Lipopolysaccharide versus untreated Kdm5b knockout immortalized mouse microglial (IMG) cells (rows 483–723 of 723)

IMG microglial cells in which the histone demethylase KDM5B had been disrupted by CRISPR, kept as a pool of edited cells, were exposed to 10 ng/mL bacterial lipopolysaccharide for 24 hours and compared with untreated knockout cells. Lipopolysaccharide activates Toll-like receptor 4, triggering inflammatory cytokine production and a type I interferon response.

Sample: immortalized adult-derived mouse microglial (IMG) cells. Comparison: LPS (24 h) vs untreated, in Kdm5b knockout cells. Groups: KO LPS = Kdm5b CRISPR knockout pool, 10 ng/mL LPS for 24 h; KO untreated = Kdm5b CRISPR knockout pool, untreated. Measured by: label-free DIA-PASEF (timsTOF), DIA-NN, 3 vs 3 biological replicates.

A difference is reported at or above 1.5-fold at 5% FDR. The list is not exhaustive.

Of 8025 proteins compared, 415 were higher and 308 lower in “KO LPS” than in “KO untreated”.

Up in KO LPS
Cemip2, Cell surface hyaluronidase [Q5FWI3]; 1.8-fold
Nbr1, Next to BRCA1 gene 1 protein [P97432]; 1.8-fold
Lair1, Leukocyte-associated immunoglobulin-like receptor 1 [Q8BG84]; 1.8-fold
Rybp, RING1 and YY1-binding protein [Q8CCI5]; 1.8-fold
Pmm1, Phosphomannomutase 1 [O35621]; 1.8-fold
Riox2, Ribosomal oxygenase 2 [Q8CD15]; 1.8-fold
Plekhm3, Pleckstrin homology domain-containing family M member 3 [Q8BM47]; 1.8-fold
Sash1, SAM and SH3 domain-containing protein 1 [P59808]; 1.8-fold
Mlkl, Mixed lineage kinase domain-like protein [Q9D2Y4]; 1.8-fold
Tes, Testin [P47226]; 1.8-fold
Srebf1, Sterol regulatory element-binding protein 1 [Q9WTN3]; 1.8-fold
Rras, Ras-related protein R-Ras [P10833]; 1.8-fold
Cd14, Monocyte differentiation antigen CD14 [P10810]; 1.8-fold
Tap2, Antigen peptide transporter 2 [P36371]; 1.8-fold
Snapc4, snRNA-activating protein complex subunit 4 [Q8BP86]; 1.8-fold
Tnfrsf26, Tumor necrosis factor receptor superfamily member 26 [P83626]; 1.8-fold
Lamc1, Laminin subunit gamma-1 [P02468]; 1.8-fold
Slc16a10, Monocarboxylate transporter 10 [Q3U9N9]; 1.8-fold
Zfp81, Zinc finger protein 81 [B8JJZ7]; 1.8-fold
Eeig1, Early estrogen-induced gene 1 protein [Q78T81]; 1.7-fold
Tap1, Antigen peptide transporter 1 [P21958]; 1.7-fold
Itga5, Integrin alpha-5 [P11688]; 1.7-fold
Ezr, Ezrin [P26040]; 1.7-fold
Slc25a25, Mitochondrial adenyl nucleotide antiporter SLC25A25 [A2ASZ8]; 1.7-fold
Abhd5, 1-acylglycerol-3-phosphate O-acyltransferase ABHD5 [Q9DBL9]; 1.7-fold
Sp110, Sp110 nuclear body protein [Q8BVK9]; 1.7-fold
Zcchc2, Zinc finger CCHC domain-containing protein 2 [Q69ZB8]; 1.7-fold
Yrdc, Threonylcarbamoyl-AMP synthase [Q3U5F4]; 1.7-fold
Daxx, Death domain-associated protein 6 [O35613]; 1.7-fold
Mndal, Myeloid cell nuclear differentiation antigen-like protein [D0QMC3]; 1.7-fold
Lpcat2, Lysophosphatidylcholine acyltransferase 2 [Q8BYI6]; 1.7-fold
Lpp, Lipoma-preferred partner homolog [Q8BFW7]; 1.7-fold
Akap13, A-kinase anchor protein 13 [E9Q394]; 1.7-fold
Cpd, Carboxypeptidase D [O89001]; 1.7-fold
Syk, Tyrosine-protein kinase SYK [P48025]; 1.7-fold
Atf3, Cyclic AMP-dependent transcription factor ATF-3 [Q60765]; 1.7-fold
Snx18, Sorting nexin-18 [Q91ZR2]; 1.7-fold
Asns, Asparagine synthetase [glutamine-hydrolyzing] [Q61024]; 1.7-fold
Alas1, 5-aminolevulinate synthase, non-specific, mitochondrial [Q8VC19]; 1.7-fold
Psme3ip1, PSME3-interacting protein [Q91WE2]; 1.7-fold
Parp16, Protein mono-ADP-ribosyltransferase PARP16 [Q7TMM8]; 1.7-fold
Coro2a, Coronin-2A [Q8C0P5]; 1.7-fold
Paat, ATPase PAAT [Q9D2Q3]; 1.7-fold
Tma16, Translation machinery-associated protein 16 [Q9CR02]; 1.7-fold
Slc3a2, Amino acid transporter heavy chain SLC3A2 [P10852]; 1.7-fold
Cep85, Centrosomal protein of 85 kDa [Q8BMK0]; 1.7-fold
Plek, Pleckstrin [Q9JHK5]; 1.7-fold
Slc12a4, Solute carrier family 12 member 4 [Q9JIS8]; 1.7-fold
Tdrd7, Tudor domain-containing protein 7 [Q8K1H1]; 1.7-fold
Tgfb1, Transforming growth factor beta-1 proprotein [P04202]; 1.7-fold
Znrf1, E3 ubiquitin-protein ligase ZNRF1 [Q91V17]; 1.7-fold
Lacc1, Purine nucleoside phosphorylase LACC1 [Q8BZT9]; 1.7-fold
Gsr, Glutathione reductase, mitochondrial [P47791]; 1.7-fold
C5ar1, C5a anaphylatoxin chemotactic receptor 1 [P30993]; 1.7-fold
Slc2a1, Solute carrier family 2, facilitated glucose transporter member 1 [P17809]; 1.7-fold
Gfpt1, Glutamine--fructose-6-phosphate aminotransferase [isomerizing] 1 [P47856]; 1.7-fold
Atg4a, Cysteine protease ATG4A [Q8C9S8]; 1.7-fold
Ppm1f, Protein phosphatase 1F [Q8CGA0]; 1.7-fold
Ern1, Serine/threonine-protein kinase/endoribonuclease IRE1 [Q9EQY0]; 1.7-fold
Tcof1, Treacle protein [O08784]; 1.7-fold
Slco4a1, Solute carrier organic anion transporter family member 4A1 [Q8K078]; 1.7-fold
Katnbl1, KATNB1-like protein 1 [Q9CWJ3]; 1.7-fold
Trip10, Cdc42-interacting protein 4 [Q8CJ53]; 1.7-fold
Tmsb10, Thymosin beta-10 [Q6ZWY8]; 1.7-fold
Fam241a, Uncharacterized protein FAM241A [Q9CZL2]; 1.7-fold
Srfbp1, Serum response factor-binding protein 1 [Q9CZ91]; 1.7-fold
Apobec3, DNA dC->dU-editing enzyme APOBEC-3 [Q99J72]; 1.7-fold
Bcl10, B-cell lymphoma/leukemia 10 [Q9Z0H7]; 1.7-fold
Parp10, Protein mono-ADP-ribosyltransferase PARP10 [Q8CIE4]; 1.7-fold
Limd1, LIM domain-containing protein 1 [Q9QXD8]; 1.7-fold
Trim21, E3 ubiquitin-protein ligase TRIM21 [Q62191]; 1.7-fold
Afdn, Afadin [Q9QZQ1]; 1.6-fold
Mvp, Major vault protein [Q9EQK5]; 1.6-fold
Cers6, Ceramide synthase 6 [Q8C172]; 1.6-fold
Pdlim7, PDZ and LIM domain protein 7 [Q3TJD7]; 1.6-fold
Stam2, Signal transducing adapter molecule 2 [O88811]; 1.6-fold
Gdpd1, Lysophospholipase D GDPD1 [Q9CRY7]; 1.6-fold
Nckap5l, Nck-associated protein 5-like [Q6GQX2]; 1.6-fold
Usb1, U6 snRNA phosphodiesterase 1 [Q91W78]; 1.6-fold
Pnp, Purine nucleoside phosphorylase [P23492]; 1.6-fold
Psph, Phosphoserine phosphatase [Q99LS3]; 1.6-fold
Aen, Apoptosis-enhancing nuclease [Q9CZI9]; 1.6-fold
Traf3, TNF receptor-associated factor 3 [Q60803]; 1.6-fold
Agpat4, 1-acyl-sn-glycerol-3-phosphate acyltransferase delta [Q8K4X7]; 1.6-fold
Mitd1, MIT domain-containing protein 1 [Q8VDV8]; 1.6-fold
Pfkfb3, 6-phosphofructo-2-kinase/fructose-2,6-biphosphatase 3 [A2AUP1]; 1.6-fold
Map6, Microtubule-associated protein 6 [Q7TSJ2]; 1.6-fold
Sec24d, Sec24-related gene family, member D (S. cerevisiae) [Q6NXL1]; 1.6-fold
Tor3a, Torsin-3A [Q9ER38]; 1.6-fold
Daam1, Disheveled-associated activator of morphogenesis 1 [Q8BPM0]; 1.6-fold
Tbrg1, Transforming growth factor beta regulator 1 [Q3UB74]; 1.6-fold
Aars1, Alanine--tRNA ligase, cytoplasmic [Q8BGQ7]; 1.6-fold
Mtmr14, Phosphatidylinositol-3,5-bisphosphate 3-phosphatase MTMR14 [Q8VEL2]; 1.6-fold
Eif5, Eukaryotic translation initiation factor 5 [P59325]; 1.6-fold
Znfx1, NFX1-type zinc finger-containing protein 1 [Q8R151]; 1.6-fold
Slc31a1, High affinity copper uptake protein 1 [Q8K211]; 1.6-fold
Tent4a, Terminal nucleotidyltransferase 4A [Q6PB75]; 1.6-fold
Impdh1, Inosine-5'-monophosphate dehydrogenase 1 [P50096]; 1.6-fold
Ktn1, Kinectin [Q61595]; 1.6-fold
Cyria, CYFIP-related Rac1 interactor A [Q8BHZ0]; 1.6-fold
Esf1, ESF1 homolog [Q3V1V3]; 1.6-fold
Asb6, Ankyrin repeat and SOCS box protein 6 [Q91ZU1]; 1.6-fold
Abhd17c, Alpha/beta hydrolase domain-containing protein 17C [Q8VCV1]; 1.6-fold
Osbpl3, Oxysterol-binding protein-related protein 3 [Q9DBS9]; 1.6-fold
Itsn1, Intersectin-1 [Q9Z0R4]; 1.6-fold
Gramd1a, Protein Aster-A [Q8VEF1]; 1.6-fold
Zdhhc12, Palmitoyltransferase ZDHHC12 [Q8VC90]; 1.6-fold
Sp140, Sp140 nuclear body protein [Q6NSQ5]; 1.6-fold
Hk2, Hexokinase-2 [O08528]; 1.6-fold
Stat2, Signal transducer and activator of transcription 2 [Q9WVL2]; 1.6-fold
Fndc3a, Fibronectin type-III domain-containing protein 3A [Q8BX90]; 1.6-fold
Igsf8, Immunoglobulin superfamily member 8 [Q8R366]; 1.6-fold
Slc11a1, Natural resistance-associated macrophage protein 1 [P41251]; 1.6-fold
Polq, DNA polymerase theta [Q8CGS6]; 1.6-fold
Trim13, E3 ubiquitin-protein ligase TRIM13 [Q9CYB0]; 1.6-fold
Tom1l2, TOM1-like protein 2 [Q5SRX1]; 1.6-fold
Zc3h6, Zinc finger CCCH domain-containing protein 6 [Q8BYK8]; 1.6-fold
Slc2a6, Solute carrier family 2, facilitated glucose transporter member 6 [Q3UDF0]; 1.6-fold
Mllt3, Protein AF-9 [A2AM29]; 1.6-fold
Tax1bp1, Tax1-binding protein 1 homolog [Q3UKC1]; 1.6-fold
AW209491, Expressed sequence AW209491 [A0A1Y7VLG8]; 1.6-fold
Szrd1, SUZ RNA-binding domain-containing [Q6NXN1]; 1.6-fold
Cdv3, Protein CDV3 [Q4VAA2]; 1.6-fold
Nampt, Nicotinamide phosphoribosyltransferase [Q99KQ4]; 1.6-fold
Rtn4, Reticulon-4 [Q99P72]; 1.6-fold
Pcnp, PEST proteolytic signal-containing nuclear protein [Q6P8I4]; 1.6-fold
Ddx24, ATP-dependent RNA helicase DDX24 [Q9ESV0]; 1.6-fold
Tlk2, Serine/threonine-protein kinase tousled-like 2 [O55047]; 1.6-fold
8030462N17Rik, RIKEN cDNA 8030462N17 gene [Q0VAW6]; 1.6-fold
Cast, Calpastatin [P51125]; 1.6-fold
Map4k5, Mitogen-activated protein kinase kinase kinase kinase 5 [Q8BPM2]; 1.6-fold
Slain2, SLAIN motif-containing protein 2 [Q8CI08]; 1.5-fold
Tank, TRAF family member-associated NF-kappa-B activator [P70347]; 1.5-fold
Ibtk, Inhibitor of Bruton tyrosine kinase [Q6ZPR6]; 1.5-fold
Stxbp1, Syntaxin-binding protein 1 [O08599]; 1.5-fold
Prkaa2, 5'-AMP-activated protein kinase catalytic subunit alpha-2 [Q8BRK8]; 1.5-fold
H2-K1, H-2 class I histocompatibility antigen, K-B alpha chain [P01901]; 1.5-fold
A630001G21Rik, RIKEN cDNA A630001G21 gene [Q3UTB2]; 1.5-fold
Acsl4, Long-chain-fatty-acid--CoA ligase 4 [Q9QUJ7]; 1.5-fold
Niban1, Protein Niban 1 [Q3UW53]; 1.5-fold
Abca1, Phospholipid-transporting ATPase ABCA1 [P41233]; 1.5-fold
Acot7, Cytosolic acyl coenzyme A thioester hydrolase [Q91V12]; 1.5-fold
Nus1, Dehydrodolichyl diphosphate synthase complex subunit Nus1 [Q99LJ8]; 1.5-fold
Ublcp1, Ubiquitin-like domain-containing CTD phosphatase 1 [Q8BGR9]; 1.5-fold
Tubb2a, Tubulin beta-2A chain [Q7TMM9]; 1.5-fold
Proser1, Proline and serine-rich protein 1 [Q5PRE5]; 1.5-fold
Slc6a8, Sodium- and chloride-dependent creatine transporter 1 [Q8VBW1]; 1.5-fold
Srprb, Signal recognition particle receptor subunit beta [P47758]; 1.5-fold
Slc38a1, Sodium-coupled neutral amino acid symporter 1 [Q8K2P7]; 1.5-fold
Plscr1, Phospholipid scramblase 1 [Q9JJ00]; 1.5-fold
Fndc3b, Fibronectin type III domain-containing protein 3B [Q6NWW9]; 1.5-fold
Dcp2, m7GpppN-mRNA hydrolase [Q9CYC6]; 1.5-fold
Ctif, CBP80/20-dependent translation initiation factor [Q6PEE2]; 1.5-fold
Nufip2, FMR1-interacting protein NUFIP2 [Q5F2E7]; 1.5-fold
Smg8, Nonsense-mediated mRNA decay factor SMG8 [Q8VE18]; 1.5-fold
Lima1, LIM domain and actin-binding protein 1 [Q9ERG0]; 1.5-fold
Slc38a2, Sodium-coupled neutral amino acid symporter 2 [Q8CFE6]; 1.5-fold
Sprtn, DNA-dependent metalloprotease SPRTN [G3X912]; 1.5-fold
Lsm14b, Protein LSM14 homolog B [Q8CGC4]; 1.5-fold
Rhbdf2, Inactive rhomboid protein 2 [Q80WQ6]; 1.5-fold
Abcc1, Multidrug resistance-associated protein 1 [O35379]; 1.5-fold
Zng1, Zinc-regulated GTPase metalloprotein activator 1 [Q8VEH6]; 1.5-fold
Mtrr, Methionine synthase reductase [Q8C1A3]; 1.5-fold
Spats2, Spermatogenesis-associated serine-rich protein 2 [Q8K1N4]; 1.5-fold
Myo1e, Unconventional myosin-Ie [E9Q634]; 1.5-fold

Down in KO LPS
Ndufaf7, Protein arginine methyltransferase NDUFAF7, mitochondrial [Q9CWG8]; 1.6-fold
Rabac1, Prenylated Rab acceptor protein 1 [Q9Z0S9]; 1.6-fold
Ndufs8, NADH dehydrogenase [ubiquinone] iron-sulfur protein 8, mitochondrial [Q8K3J1]; 1.6-fold
Iap, IgE-binding protein [P03975]; 1.6-fold
Pld4, 5'-3' exonuclease PLD4 [Q8BG07]; 1.6-fold
Ndrg1, Protein NDRG1 [Q62433]; 1.6-fold
Smpd2, Sphingomyelin phosphodiesterase 2 [O70572]; 1.6-fold
Slc15a4, Solute carrier family 15 member 4 [Q91W98]; 1.6-fold
Ift140, Intraflagellar transport protein 140 homolog [E9PY46]; 1.6-fold
Dars2, Aspartate--tRNA ligase, mitochondrial [Q8BIP0]; 1.6-fold
Atp23, Mitochondrial inner membrane protease ATP23 [G3UW46]; 1.6-fold
Card11, Caspase recruitment domain-containing protein 11 [Q8CIS0]; 1.6-fold
Hp1bp3, Heterochromatin protein 1-binding protein 3 [Q3TEA8]; 1.6-fold
Tecpr1, Tectonin beta-propeller repeat-containing protein 1 [Q80VP0]; 1.6-fold
Syne3, Nesprin-3 [Q4FZC9]; 1.6-fold
Skp2, S-phase kinase-associated protein 2 [Q9Z0Z3]; 1.6-fold
Mmut, Methylmalonyl-CoA mutase, mitochondrial [P16332]; 1.6-fold
Dnase2, Deoxyribonuclease-2-alpha [P56542]; 1.6-fold
Sdhb, Succinate dehydrogenase [ubiquinone] iron-sulfur subunit, mitochondrial [Q9CQA3]; 1.6-fold
Xdh, Xanthine dehydrogenase/oxidase [Q00519]; 1.6-fold
Mknk2, MAP kinase-interacting serine/threonine-protein kinase 2 [Q8CDB0]; 1.6-fold
Pdp1, [Pyruvate dehydrogenase [acetyl-transferring]]-phosphatase 1, mitochondrial [Q3UV70]; 1.6-fold
Tgfbr1, TGF-beta receptor type-1 [Q64729]; 1.6-fold
Ddx28, Probable ATP-dependent RNA helicase DDX28 [Q9CWT6]; 1.6-fold
Abhd14b, Putative protein-lysine deacylase ABHD14B [Q8VCR7]; 1.6-fold
Sts, Steryl-sulfatase [P50427]; 1.6-fold
Ptp4a1, Protein tyrosine phosphatase type IVA 1 [Q63739]; 1.6-fold
Epm2aip1, EPM2A-interacting protein 1 [Q8VEH5]; 1.6-fold
Mccc2, Methylcrotonoyl-CoA carboxylase beta chain, mitochondrial [Q3ULD5]; 1.6-fold
Nfatc1, Nuclear factor of activated T-cells, cytoplasmic 1 [O88942]; 1.6-fold
Plbd2, Putative phospholipase B-like 2 [Q3TCN2]; 1.6-fold
Ahnak, AHNAK nucleoprotein (desmoyokin) [E9Q616]; 1.6-fold
Cerk, Ceramide kinase [Q8K4Q7]; 1.6-fold
Chd3, DNA helicase [B1AR17]; 1.6-fold
Arhgap9, Rho GTPase-activating protein 9 [Q8QZW8]; 1.6-fold
Pip4p2, Type 2 phosphatidylinositol 4,5-bisphosphate 4-phosphatase [Q9CZX7]; 1.5-fold
Itgav, Integrin alpha-V [P43406]; 1.5-fold
Ntpcr, Cancer-related nucleoside-triphosphatase homolog [Q9CQA9]; 1.5-fold
Camk1, Calcium/calmodulin-dependent protein kinase type 1 [Q91YS8]; 1.5-fold
Ndufv2, NADH dehydrogenase [ubiquinone] flavoprotein 2, mitochondrial [Q9D6J6]; 1.5-fold
Tmem65, Transmembrane protein 65 [Q4VAE3]; 1.5-fold
Uhrf2, E3 ubiquitin-protein ligase UHRF2 [Q7TMI3]; 1.5-fold
Acad10, Acyl-CoA dehydrogenase family member 10 [Q8K370]; 1.5-fold
Ndufa5, NADH dehydrogenase [ubiquinone] 1 alpha subcomplex subunit 5 [Q9CPP6]; 1.5-fold
Kiaa2013, Uncharacterized protein KIAA2013 [Q91X21]; 1.5-fold
Cpt1a, Carnitine O-palmitoyltransferase 1, liver isoform [P97742]; 1.5-fold
Nt5dc2, 5'-nucleotidase domain-containing 2 [A0A2I3BR81]; 1.5-fold
Cd48, CD48 antigen [P18181]; 1.5-fold
D2hgdh, D-2-hydroxyglutarate dehydrogenase, mitochondrial [Q8CIM3]; 1.5-fold
Mpp1, 55 kDa erythrocyte membrane protein [P70290]; 1.5-fold
Oxr1, Oxidation resistance protein 1 [Q4KMM3]; 1.5-fold
Ttc7a, Tetratricopeptide repeat protein 7A [Q8BGB2]; 1.5-fold
Cpt2, Carnitine O-palmitoyltransferase 2, mitochondrial [P52825]; 1.5-fold
Foxred1, FAD-dependent oxidoreductase domain-containing protein 1 [Q3TQB2]; 1.5-fold
Arhgap18, Rho GTPase-activating protein 18 [Q8K0Q5]; 1.5-fold
Casp2, Caspase-2 [P29594]; 1.5-fold
Ctsh, Pro-cathepsin H [P49935]; 1.5-fold
Mprip, Myosin phosphatase Rho-interacting protein [P97434]; 1.5-fold
Pdpr, Pyruvate dehydrogenase phosphatase regulatory subunit, mitochondrial [Q7TSQ8]; 1.5-fold
Hsd17b8, (3R)-3-hydroxyacyl-CoA dehydrogenase [P50171]; 1.5-fold
Selenbp1, Methanethiol oxidase [P17563]; 1.5-fold
Casp6, Caspase-6 [O08738]; 1.5-fold
Gid8, Glucose-induced degradation protein 8 homolog [Q9D7M1]; 1.5-fold
Heca, Hdc homolog, cell cycle regulator [Q3V1N5]; 1.5-fold
Rap2a, Ras-related protein Rap-2a [Q80ZJ1]; 1.5-fold
Crat, Carnitine O-acetyltransferase [P47934]; 1.5-fold
Pold1, DNA polymerase delta catalytic subunit [P52431]; 1.5-fold
Tspyl1, Testis-specific Y-encoded-like protein 1 [O88852]; 1.5-fold
Epb41l2, Band 4.1-like protein 2 [O70318]; 1.5-fold
Coq8b, Atypical kinase COQ8B, mitochondrial [Q566J8]; 1.5-fold
Vars2, Valine--tRNA ligase, mitochondrial [Q3U2A8]; 1.5-fold
Numb, Protein numb homolog [Q9QZS3]; 1.5-fold
Trim59, Tripartite motif-containing protein 59 [Q922Y2]; 1.5-fold
Pgls, 6-phosphogluconolactonase [Q9CQ60]; 1.5-fold
FRRS1, Ferric-chelate reductase 1 [Q8K385]; 1.5-fold
Clec12a, C-type lectin domain family 12 member A [Q504P2]; 1.5-fold